# KLF7, Krueppel-like factor 7 in Homo sapiens [O75840]

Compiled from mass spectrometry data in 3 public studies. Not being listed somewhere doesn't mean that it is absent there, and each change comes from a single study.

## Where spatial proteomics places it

nucleus  NCI-H1975 cells

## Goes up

8 uM Bortezomib (4 h) vs untreated, proliferative cells [human IMR90 lung fibroblasts]: quantified only in Prolif. + Bortezomib (n=4)
8 uM Bortezomib (4 h) vs untreated, senescent cells [human IMR90 lung fibroblasts]: quantified only in Senescent + Bortezomib (n=4)

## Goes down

day 3 of neuronal differentiation vs undifferentiated iPSCs [human KOLF2.1J iPSCs differentiated into neurons in culture]: 3.2x (n=5)
day 7 of neuronal differentiation vs undifferentiated iPSCs [human KOLF2.1J iPSCs differentiated into neurons in culture]: 2.1x (n=5)
day 10 of neuronal differentiation vs undifferentiated iPSCs [human KOLF2.1J iPSCs differentiated into neurons in culture]: 4.1x (n=5)